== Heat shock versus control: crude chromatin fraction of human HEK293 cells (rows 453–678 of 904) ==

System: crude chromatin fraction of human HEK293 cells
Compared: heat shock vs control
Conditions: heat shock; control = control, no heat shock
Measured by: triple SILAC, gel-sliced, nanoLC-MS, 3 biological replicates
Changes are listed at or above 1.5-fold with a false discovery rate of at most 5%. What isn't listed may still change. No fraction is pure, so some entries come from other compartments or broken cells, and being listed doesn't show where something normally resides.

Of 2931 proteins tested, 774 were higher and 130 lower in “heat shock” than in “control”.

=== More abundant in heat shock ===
NOM1 – Nucleolar MIF4G domain-containing protein 1 [Q5C9Z4] | 2.9x, 3/3 agree, q=0.005
ERCC2 – General transcription and DNA repair factor IIH helicase subunit XPD [P18074] | 2.9x, 3/3 agree, q=0.005
SLFN11 – Schlafen family member 11 [Q7Z7L1] | 2.9x, 3/3 agree, q=0.004
RECQL5 – ATP-dependent DNA helicase Q5 [O94762] | 2.9x, 3/3 agree, q=0.01
GTF2H2C/GTF2H2 – General transcription factor IIH subunit 2-like protein [Q6P1K8] | 2.9x, 3/3 agree, q=0.004
CTR9 – RNA polymerase-associated protein CTR9 homolog [Q6PD62] | 2.9x, 3/3 agree, q=0.005
FANCI – Fanconi anemia group I protein [Q9NVI1] | 2.9x, 3/3 agree, q=0.004
INTS6 – Integrator complex subunit 6 [Q9UL03] | 2.9x, 2/2 agree, q=0.009
PHF6 – PHD finger protein 6 [Q8IWS0] | 2.9x, 3/3 agree, q=0.004
LRRC41 – Leucine-rich repeat-containing protein 41 [Q15345] | 2.9x, 3/3 agree, q=0.006
KIF20B – Kinesin-like protein KIF20B [Q96Q89] | 2.9x, 3/3 agree, q=0.005
INTS14 – Integrator complex subunit 14 [Q96SY0] | 2.9x, 3/3 agree, q=0.004
TRMT112 – Multifunctional methyltransferase subunit TRM112-like protein [Q9UI30] | 2.9x, 3/3 agree, q=0.005
IRAK1 – Interleukin-1 receptor-associated kinase 1 [P51617] | 2.9x, 2/2 agree, q=0.02
RAD18 – E3 ubiquitin-protein ligase RAD18 [Q9NS91] | 2.9x, 3/3 agree, q=0.01
GTF3C2 – General transcription factor 3C polypeptide 2 [Q8WUA4] | 2.9x, 3/3 agree, q=0.004
TSR1 – Pre-rRNA-processing protein TSR1 homolog [Q2NL82] | 2.8x, 3/3 agree, q=0.005
BLVRA – Biliverdin reductase A [P53004] | 2.8x, 3/3 agree, q=0.008
RAVER1 – Ribonucleoprotein PTB-binding 1 [Q8IY67] | 2.8x, 3/3 agree, q=0.004
NCOR1 – Nuclear receptor corepressor 1 [O75376] | 2.8x, 2/2 agree, q=0.008
PFN1 – Profilin-1 [P07737] | 2.8x, 3/3 agree, q=0.004
PNKP – Bifunctional polynucleotide phosphatase/kinase [Q96T60] | 2.8x, 3/3 agree, q=0.008
TRMT1L – tRNA (guanine(27)-N(2))-dimethyltransferase [Q7Z2T5] | 2.8x, 3/3 agree, q=0.004
CCAR2 – Cell cycle and apoptosis regulator protein 2 [Q8N163] | 2.8x, 3/3 agree, q=0.004
KRI1 – Protein KRI1 homolog [Q8N9T8] | 2.8x, 3/3 agree, q=0.004
ZNHIT2 – Zinc finger HIT domain-containing protein 2 [Q9UHR6] | 2.8x, 2/2 agree, q=0.008
CSE1L – Exportin-2 [P55060] | 2.8x, 3/3 agree, q=0.004
KMT2B – Histone-lysine N-methyltransferase 2B [Q9UMN6] | 2.8x, 2/2 agree, q=0.01
SLX9 – Ribosome biogenesis protein SLX9 homolog [Q9NSI2] | 2.8x, 3/3 agree, q=0.004
PRIM2 – DNA primase large subunit [P49643] | 2.8x, 3/3 agree, q=0.004
WAPL – Wings apart-like protein homolog [Q7Z5K2] | 2.8x, 3/3 agree, q=0.005
UNG – Uracil-DNA glycosylase [P13051] | 2.8x, 2/2 agree, q=0.01
OGFR – Opioid growth factor receptor [Q9NZT2] | 2.8x, 3/3 agree, q=0.02
PARP1 – Poly [ADP-ribose] polymerase 1 [P09874] | 2.7x, 3/3 agree, q=0.004
HNRNPLL – Heterogeneous nuclear ribonucleoprotein L-like [Q8WVV9] | 2.7x, 3/3 agree, q=0.005
CDK5 – Cyclin-dependent kinase 5 [Q00535] | 2.7x, 3/3 agree, q=0.005
CRCP – DNA-directed RNA polymerase III subunit RPC9 [O75575] | 2.7x, 2/2 agree, q=0.008
DDX52 – Probable ATP-dependent RNA helicase DDX52 [Q9Y2R4] | 2.7x, 3/3 agree, q=0.004
USP3 – Ubiquitin carboxyl-terminal hydrolase 3 [Q9Y6I4] | 2.7x, 3/3 agree, q=0.004
FIGNL1 – Fidgetin-like protein 1 [Q6PIW4] | 2.7x, 3/3 agree, q=0.005
CENPH – Centromere protein H [Q9H3R5] | 2.7x, 3/3 agree, q=0.004
ERCC3 – General transcription and DNA repair factor IIH helicase/translocase subunit XPB [P19447] | 2.7x, 3/3 agree, q=0.004
AAR2 – Protein AAR2 homolog [Q9Y312] | 2.7x, 2/2 agree, q=0.008
TAF6L – TAF6-like RNA polymerase II p300/CBP-associated factor-associated factor 65 kDa subunit 6L [Q9Y6J9] | 2.7x, 2/2 agree, q=0.007
PRPF6 – Pre-mRNA-processing factor 6 [O94906] | 2.7x, 3/3 agree, q=0.004
PAF1 – RNA polymerase II-associated factor 1 homolog [Q8N7H5] | 2.7x, 3/3 agree, q=0.004
PPP2R5D – Serine/threonine-protein phosphatase 2A 56 kDa regulatory subunit delta isoform [Q14738] | 2.7x, 3/3 agree, q=0.007
INTS1 – Integrator complex subunit 1 [Q8N201] | 2.7x, 3/3 agree, q=0.005
POLE – DNA polymerase epsilon catalytic subunit A [Q07864] | 2.7x, 3/3 agree, q=0.005
GCFC2 – Intron Large complex component GCFC2 [P16383] | 2.7x, 3/3 agree, q=0.03
POLE2 – DNA polymerase epsilon subunit 2 [P56282] | 2.7x, 3/3 agree, q=0.007
RPAP1 – RNA polymerase II-associated protein 1 [Q9BWH6] | 2.7x, 2/2 agree, q=0.03
SKA2 – Spindle and kinetochore-associated protein 2 [Q8WVK7] | 2.7x, 3/3 agree, q=0.008
HUWE1 – E3 ubiquitin-protein ligase HUWE1 [Q7Z6Z7] | 2.7x, 2/2 agree, q=0.02
GPSM1 – G-protein-signaling modulator 1 [Q86YR5] | 2.7x, 3/3 agree, q=0.007
RBM15 – RNA-binding protein 15 [Q96T37] | 2.7x, 3/3 agree, q=0.004
MSH2 – DNA mismatch repair protein Msh2 [P43246] | 2.7x, 3/3 agree, q=0.004
PELO – Protein pelota homolog [Q9BRX2] | 2.7x, 3/3 agree, q=0.004
CDC7 – Cell division cycle 7-related protein kinase [O00311] | 2.6x, 3/3 agree, q=0.006
BAG6 – Large proline-rich protein BAG6 [P46379] | 2.6x, 3/3 agree, q=0.004
TRIP13 – Pachytene checkpoint protein 2 homolog [Q15645] | 2.6x, 3/3 agree, q=0.03
TRAPPC2B/TRAPPC2 – Trafficking protein particle complex subunit 2B [P0DI82] | 2.6x, 2/2 agree, q=0.01
ZC3HC1 – Zinc finger C3HC-type protein 1 [Q86WB0] | 2.6x, 3/3 agree, q=0.004
PDCD2L – Programmed cell death protein 2-like [Q9BRP1] | 2.6x, 3/3 agree, q=0.04
MMS19 – MMS19 nucleotide excision repair protein homolog [Q96T76] | 2.6x, 3/3 agree, q=0.004
PSMG1 – Proteasome assembly chaperone 1 [O95456] | 2.6x, 3/3 agree, q=0.006
ARL1 – ADP-ribosylation factor-like protein 1 [P40616] | 2.6x, 3/3 agree, q=0.006
INTS10 – Integrator complex subunit 10 [Q9NVR2] | 2.6x, 2/2 agree, q=0.02
ORC3 – Origin recognition complex subunit 3 [Q9UBD5] | 2.6x, 3/3 agree, q=0.006
NPM1 – Nucleophosmin [P06748] | 2.6x, 3/3 agree, q=0.004
FKBP5 – Peptidyl-prolyl cis-trans isomerase FKBP5 [Q13451] | 2.6x, 3/3 agree, q=0.004
SDAD1 – Protein SDA1 homolog [Q9NVU7] | 2.6x, 3/3 agree, q=0.005
TFCP2 – Alpha-globin transcription factor CP2 [Q12800] | 2.6x, 3/3 agree, q=0.004
UHRF2 – E3 ubiquitin-protein ligase UHRF2 [Q96PU4] | 2.6x, 2/2 agree, q=0.01
MED27 – Mediator of RNA polymerase II transcription subunit 27 [Q6P2C8] | 2.6x, 3/3 agree, q=0.008
POLR3D – DNA-directed RNA polymerase III subunit RPC4 [P05423] | 2.6x, 2/2 agree, q=0.05
TBL1XR1 – F-box-like/WD repeat-containing protein TBL1XR1 [Q9BZK7] | 2.6x, 3/3 agree, q=0.01
GNL3L – Guanine nucleotide-binding protein-like 3-like protein [Q9NVN8] | 2.6x, 3/3 agree, q=0.004
ORC6 – Origin recognition complex subunit 6 [Q9Y5N6] | 2.5x, 2/2 agree, q=0.01
TOP2A – DNA topoisomerase 2-alpha [P11388] | 2.5x, 3/3 agree, q=0.004
RIOX2 – Ribosomal oxygenase 2 [Q8IUF8] | 2.5x, 3/3 agree, q=0.005
CABIN1 – Calcineurin-binding protein cabin-1 [Q9Y6J0] | 2.5x, 2/2 agree, q=0.02
RAD54L2 – Helicase ARIP4 [Q9Y4B4] | 2.5x, 3/3 agree, q=0.01
CDC45 – Cell division control protein 45 homolog [O75419] | 2.5x, 3/3 agree, q=0.005
FOXK1 – Forkhead box protein K1 [P85037] | 2.5x, 2/2 agree, q=0.01
SRBD1 – S1 RNA-binding domain-containing protein 1 [Q8N5C6] | 2.5x, 3/3 agree, q=0.004
GTF2E2 – Transcription initiation factor IIE subunit beta [P29084] | 2.5x, 2/2 agree, q=0.03
INTS9 – Integrator complex subunit 9 [Q9NV88] | 2.5x, 2/2 agree, q=0.02
COMMD2 – COMM domain-containing protein 2 [Q86X83] | 2.5x, 2/2 agree, q=0.008
CDT1 – DNA replication factor Cdt1 [Q9H211] | 2.5x, 2/2 agree, q=0.008
MYBL2 – Myb-related protein B [P10244] | 2.5x, 2/2 agree, q=0.008
TRAFD1 – TRAF-type zinc finger domain-containing protein 1 [O14545] | 2.5x, 3/3 agree, q=0.006
HDAC3 – Histone deacetylase 3 [O15379] | 2.5x, 3/3 agree, q=0.005
ORC2 – Origin recognition complex subunit 2 [Q13416] | 2.5x, 3/3 agree, q=0.01
UNC119B – Protein unc-119 homolog B [A6NIH7] | 2.5x, 2/2 agree, q=0.03
TFIP11 – Tuftelin-interacting protein 11 [Q9UBB9] | 2.5x, 3/3 agree, q=0.006
FRG1 – Protein FRG1 [Q14331] | 2.5x, 3/3 agree, q=0.004
REXO4 – RNA exonuclease 4 [Q9GZR2] | 2.5x, 3/3 agree, q=0.004
XRCC6 – X-ray repair cross-complementing protein 6 [P12956] | 2.4x, 3/3 agree, q=0.005
KIFC1 – Kinesin-like protein KIFC1 [Q9BW19] | 2.4x, 3/3 agree, q=0.02
UMPS – Uridine 5'-monophosphate synthase [P11172] | 2.4x, 2/2 agree, q=0.008
GTF2H4 – General transcription factor IIH subunit 4 [Q92759] | 2.4x, 3/3 agree, q=0.005
USP34 – Ubiquitin carboxyl-terminal hydrolase 34 [Q70CQ2] | 2.4x, 2/2 agree, q=0.02
PRPF31 – U4/U6 small nuclear ribonucleoprotein Prp31 [Q8WWY3] | 2.4x, 3/3 agree, q=0.005
HPRT1 – Hypoxanthine-guanine phosphoribosyltransferase [P00492] | 2.4x, 3/3 agree, q=0.03
IPO7 – Importin-7 [O95373] | 2.4x, 3/3 agree, q=0.007
ACTR5 – Actin-related protein 5 [Q9H9F9] | 2.4x, 3/3 agree, q=0.004
MCM7 – DNA replication licensing factor MCM7 [P33993] | 2.4x, 3/3 agree, q=0.005
MLLT1 – Protein ENL [Q03111] | 2.4x, 2/2 agree, q=0.008
COIL – Coilin [P38432] | 2.4x, 3/3 agree, q=0.004
SGF29 – SAGA-associated factor 29 [Q96ES7] | 2.4x, 2/2 agree, q=0.009
ATRX – Transcriptional regulator ATRX [P46100] | 2.4x, 3/3 agree, q=0.004
EXOSC10 – Exosome complex component 10 [Q01780] | 2.4x, 3/3 agree, q=0.004
STK26/STK25 – Serine/threonine-protein kinase 26 [Q9P289] | 2.4x, 2/2 agree, q=0.01
DHX34 – Probable ATP-dependent RNA helicase DHX34 [Q14147] | 2.4x, 2/2 agree, q=0.01
ANXA11 – Annexin A11 [P50995] | 2.4x, 3/3 agree, q=0.005
AAGAB – Alpha- and gamma-adaptin-binding protein p34 [Q6PD74] | 2.4x, 3/3 agree, q=0.05
EIF2B2 – Translation initiation factor eIF2B subunit beta [P49770] | 2.4x, 3/3 agree, q=0.004
PDRG1 – p53 and DNA damage-regulated protein 1 [Q9NUG6] | 2.4x, 2/2 agree, q=0.01
TRIM33 – E3 ubiquitin-protein ligase TRIM33 [Q9UPN9] | 2.4x, 3/3 agree, q=0.005
GSE1 – Genetic suppressor element 1 [Q14687] | 2.4x, 3/3 agree, q=0.006
HIRA – Protein HIRA [P54198] | 2.4x, 3/3 agree, q=0.009
C1D – Nuclear nucleic acid-binding protein C1D [Q13901] | 2.4x, 3/3 agree, q=0.006
XRCC5 – X-ray repair cross-complementing protein 5 [P13010] | 2.4x, 3/3 agree, q=0.005
UTP25 – U3 small nucleolar RNA-associated protein 25 homolog [Q68CQ4] | 2.4x, 3/3 agree, q=0.004
KIF22 – Kinesin-like protein KIF22 [Q14807] | 2.4x, 3/3 agree, q=0.005
NAA10 – N-alpha-acetyltransferase 10 [P41227] | 2.3x, 3/3 agree, q=0.008
CDK7 – Cyclin-dependent kinase 7 [P50613] | 2.3x, 2/2 agree, q=0.009
CIAO2B – Cytosolic iron-sulfur assembly component 2B [Q9Y3D0] | 2.3x, 2/2 agree, q=0.009
POLA2 – DNA polymerase alpha subunit B [Q14181] | 2.3x, 3/3 agree, q=0.005
RING1 – E3 ubiquitin-protein ligase RING1 [Q06587] | 2.3x, 3/3 agree, q=0.007
RRM2 – Ribonucleoside-diphosphate reductase subunit M2 [P31350] | 2.3x, 2/2 agree, q=0.01
NELFB – Negative elongation factor B [Q8WX92] | 2.3x, 3/3 agree, q=0.007
CHD1 – Chromodomain-helicase-DNA-binding protein 1 [O14646] | 2.3x, 3/3 agree, q=0.005
MED24 – Mediator of RNA polymerase II transcription subunit 24 [O75448] | 2.3x, 2/2 agree, q=0.02
RBM42 – RNA-binding protein 42 [Q9BTD8] | 2.3x, 3/3 agree, q=0.006
POLA1 – DNA polymerase alpha catalytic subunit [P09884] | 2.3x, 3/3 agree, q=0.005
WDHD1 – WD repeat and HMG-box DNA-binding protein 1 [O75717] | 2.3x, 3/3 agree, q=0.005
BAG5 – BAG family molecular chaperone regulator 5 [Q9UL15] | 2.3x, 3/3 agree, q=0.005
RNF40 – E3 ubiquitin-protein ligase BRE1B [O75150] | 2.3x, 3/3 agree, q=0.006
POLR1C – DNA-directed RNA polymerases I and III subunit RPAC1 [O15160] | 2.3x, 3/3 agree, q=0.005
INTS4 – Integrator complex subunit 4 [Q96HW7] | 2.3x, 2/2 agree, q=0.009
HOXC9 – Homeobox protein Hox-C9 [P31274] | 2.3x, 3/3 agree, q=0.005
EIF2B3 – Translation initiation factor eIF2B subunit gamma [Q9NR50] | 2.2x, 3/3 agree, q=0.008
PDS5A – Sister chromatid cohesion protein PDS5 homolog A [Q29RF7] | 2.2x, 3/3 agree, q=0.005
KIFBP – KIF-binding protein [Q96EK5] | 2.2x, 3/3 agree, q=0.005
MAT2A – S-adenosylmethionine synthase isoform type-2 [P31153] | 2.2x, 2/2 agree, q=0.02
BCOR – BCL-6 corepressor [Q6W2J9] | 2.2x, 3/3 agree, q=0.004
DNAJC7 – DnaJ homolog subfamily C member 7 [Q99615] | 2.2x, 3/3 agree, q=0.008
TUBGCP4 – Gamma-tubulin complex component 4 [Q9UGJ1] | 2.2x, 2/2 agree, q=0.01
AURKA – Aurora kinase A [O14965] | 2.2x, 3/3 agree, q=0.04
DCAF1 – DDB1- and CUL4-associated factor 1 [Q9Y4B6] | 2.2x, 3/3 agree, q=0.005
NEPRO – Nucleolus and neural progenitor protein [Q6NW34] | 2.2x, 3/3 agree, q=0.03
ANP32B – Acidic leucine-rich nuclear phosphoprotein 32 family member B [Q92688] | 2.2x, 3/3 agree, q=0.004
HNRNPA0 – Heterogeneous nuclear ribonucleoprotein A0 [Q13151] | 2.2x, 3/3 agree, q=0.004
MBD3 – Methyl-CpG-binding domain protein 3 [O95983] | 2.2x, 3/3 agree, q=0.004
NCAPD3 – Condensin-2 complex subunit D3 [P42695] | 2.2x, 3/3 agree, q=0.005
NCAPH2 – Condensin-2 complex subunit H2 [Q6IBW4] | 2.2x, 2/2 agree, q=0.03
PHGDH – D-3-phosphoglycerate dehydrogenase [O43175] | 2.2x, 3/3 agree, q=0.007
DLGAP5 – Disks large-associated protein 5 [Q15398] | 2.2x, 2/2 agree, q=0.01
DEK – Protein DEK [P35659] | 2.2x, 3/3 agree, q=0.005
GART – Trifunctional purine biosynthetic protein adenosine-3 [P22102] | 2.2x, 3/3 agree, q=0.005
TRMT2A – tRNA (uracil-5-)-methyltransferase homolog A [Q8IZ69] | 2.2x, 3/3 agree, q=0.008
RPP40 – Ribonuclease P protein subunit p40 [O75818] | 2.2x, 3/3 agree, q=0.006
SNF8 – Vacuolar-sorting protein SNF8 [Q96H20] | 2.2x, 2/2 agree, q=0.02
ECD – Protein ecdysoneless homolog [O95905] | 2.2x, 3/3 agree, q=0.004
SAMHD1 – Deoxynucleoside triphosphate triphosphohydrolase SAMHD1 [Q9Y3Z3] | 2.2x, 3/3 agree, q=0.04
SIN3A – Paired amphipathic helix protein Sin3a [Q96ST3] | 2.2x, 3/3 agree, q=0.004
RAD23B – UV excision repair protein RAD23 homolog B [P54727] | 2.2x, 3/3 agree, q=0.005
SSB – Lupus La protein [P05455] | 2.2x, 3/3 agree, q=0.005
DIAPH3 – Protein diaphanous homolog 3 [Q9NSV4] | 2.2x, 3/3 agree, q=0.03
LRRC40 – Leucine-rich repeat-containing protein 40 [Q9H9A6] | 2.2x, 3/3 agree, q=0.03
TRAPPC3 – Trafficking protein particle complex subunit 3 [O43617] | 2.2x, 3/3 agree, q=0.01
HCFC1 – Host cell factor 1 [P51610] | 2.2x, 3/3 agree, q=0.005
MRFAP1 – MORF4 family-associated protein 1 [Q9Y605] | 2.2x, 2/2 agree, q=0.02
SIX1 – Homeobox protein SIX1 [Q15475] | 2.2x, 3/3 agree, q=0.005
PDCD5 – Programmed cell death protein 5 [O14737] | 2.2x, 3/3 agree, q=0.005
TRAPPC4 – Trafficking protein particle complex subunit 4 [Q9Y296] | 2.2x, 2/2 agree, q=0.01
SUDS3 – Sin3 histone deacetylase corepressor complex component SDS3 [Q9H7L9] | 2.2x, 3/3 agree, q=0.005
TOP3A – DNA topoisomerase 3-alpha [Q13472] | 2.1x, 3/3 agree, q=0.007
RFC3 – Replication factor C subunit 3 [P40938] | 2.1x, 3/3 agree, q=0.005
DEPDC1B – DEP domain-containing protein 1B [Q8WUY9] | 2.1x, 2/2 agree, q=0.009
RNF20 – E3 ubiquitin-protein ligase BRE1A [Q5VTR2] | 2.1x, 3/3 agree, q=0.006
PBRM1 – Protein polybromo-1 [Q86U86] | 2.1x, 3/3 agree, q=0.005
TRIP12 – E3 ubiquitin-protein ligase TRIP12 [Q14669] | 2.1x, 3/3 agree, q=0.004
BCORL1 – BCL-6 corepressor-like protein 1 [Q5H9F3] | 2.1x, 2/2 agree, q=0.01
CFAP298 – Cilia- and flagella-associated protein 298 [P57076] | 2.1x, 2/2 agree, q=0.02
RNGTT – mRNA-capping enzyme [O60942] | 2.1x, 3/3 agree, q=0.005
COG8 – Conserved oligomeric Golgi complex subunit 8 [Q96MW5] | 2.1x, 2/2 agree, q=0.03
WRNIP1 – ATPase WRNIP1 [Q96S55] | 2.1x, 3/3 agree, q=0.007
TAF5 – Transcription initiation factor TFIID subunit 5 [Q15542] | 2.1x, 2/2 agree, q=0.009
RANBP6 – Ran-binding protein 6 [O60518] | 2.1x, 3/3 agree, q=0.007
NUF2 – Kinetochore protein Nuf2 [Q9BZD4] | 2.1x, 3/3 agree, q=0.005
EEFSEC – Selenocysteine-specific elongation factor [P57772] | 2.1x, 2/2 agree, q=0.02
POP1 – Ribonucleases P/MRP protein subunit POP1 [Q99575] | 2.1x, 3/3 agree, q=0.006
PCNA – Proliferating cell nuclear antigen [P12004] | 2.1x, 3/3 agree, q=0.004
TOP2B – DNA topoisomerase 2-beta [Q02880] | 2.1x, 3/3 agree, q=0.007
FBXO17 – F-box only protein 17 [Q96EF6] | 2.1x, 2/2 agree, q=0.01
SPG21 – Maspardin [Q9NZD8] | 2.1x, 2/2 agree, q=0.01
NSD2 – Histone-lysine N-methyltransferase NSD2 [O96028] | 2.1x, 3/3 agree, q=0.006
WDR76 – WD repeat-containing protein 76 [Q9H967] | 2.1x, 3/3 agree, q=0.005
THOC2 – THO complex subunit 2 [Q8NI27] | 2.1x, 3/3 agree, q=0.007
PPIH – Peptidyl-prolyl cis-trans isomerase H [O43447] | 2.1x, 3/3 agree, q=0.006
POLE3 – DNA polymerase epsilon subunit 3 [Q9NRF9] | 2.1x, 2/2 agree, q=0.01
CHLSN – Protein cholesin [Q9BRJ6] | 2.1x, 3/3 agree, q=0.005
DHX38 – Pre-mRNA-splicing factor ATP-dependent RNA helicase PRP16 [Q92620] | 2.1x, 3/3 agree, q=0.01
MEPCE – 7SK snRNA methylphosphate capping enzyme [Q7L2J0] | 2.1x, 3/3 agree, q=0.005
SAP30BP – SAP30-binding protein [Q9UHR5] | 2.1x, 3/3 agree, q=0.007
PRIM1 – DNA primase small subunit [P49642] | 2.1x, 3/3 agree, q=0.01
MCM3 – DNA replication licensing factor MCM3 [P25205] | 2.1x, 3/3 agree, q=0.005
CDC123 – Translation initiation factor eIF2 assembly protein [O75794] | 2.1x, 3/3 agree, q=0.005
IFT20 – Intraflagellar transport protein 20 homolog [Q8IY31] | 2.1x, 2/2 agree, q=0.02
ORC5 – Origin recognition complex subunit 5 [O43913] | 2x, 3/3 agree, q=0.008
CXXC1 – CXXC-type zinc finger protein 1 [Q9P0U4] | 2x, 2/2 agree, q=0.02
GOPC – Golgi-associated PDZ and coiled-coil motif-containing protein [Q9HD26] | 2x, 2/2 agree, q=0.01
GPATCH4 – G patch domain-containing protein 4 [Q5T3I0] | 2x, 3/3 agree, q=0.005
ZMYM2 – Zinc finger MYM-type protein 2 [Q9UBW7] | 2x, 3/3 agree, q=0.007
ELOC – Elongin-C [Q15369] | 2x, 3/3 agree, q=0.005
TBP/TBPL2 – TATA-box-binding protein [P20226] | 2x, 3/3 agree, q=0.006
CMTR1 – Cap-specific mRNA (nucleoside-2'-O-)-methyltransferase 1 [Q8N1G2] | 2x, 3/3 agree, q=0.007
PRC1 – Protein regulator of cytokinesis 1 [O43663] | 2x, 3/3 agree, q=0.01
DDX41 – Probable ATP-dependent RNA helicase DDX41 [Q9UJV9] | 2x, 3/3 agree, q=0.005
NTMT1 – N-terminal Xaa-Pro-Lys N-methyltransferase 1 [Q9BV86] | 2x, 3/3 agree, q=0.005
SMCHD1 – Structural maintenance of chromosomes flexible hinge domain-containing protein 1 [A6NHR9] | 2x, 3/3 agree, q=0.008
TSN – Translin [Q15631] | 2x, 3/3 agree, q=0.007
METTL3 – N(6)-adenosine-methyltransferase catalytic subunit METTL3 [Q86U44] | 2x, 2/2 agree, q=0.02